# PA2665 Probable transcriptional regulator in Pseudomonas aeruginosa

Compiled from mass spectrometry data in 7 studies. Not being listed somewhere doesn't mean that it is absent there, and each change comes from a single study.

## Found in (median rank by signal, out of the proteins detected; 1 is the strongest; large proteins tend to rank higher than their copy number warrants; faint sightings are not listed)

  cultured cells	#1400 of 3100 (6 studies, 550 to 2200)
  cultured cells (Pseudomonas aeruginosa with Pseudomonas phage WCHPA-P1)	#2100 of 3400 (1 study)
  cultured cells (Pseudomonas aeruginosa with Pseudomonas phage phiKZ)	#2200 of 3300 (1 study)

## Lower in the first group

  Pseudomonas aeruginosa clinical isolate LESB58 grown in cation-adjusted Mueller-Hinton broth | hydrogen peroxide (2 h) vs untreated 2 h control | 1.8× (n=4)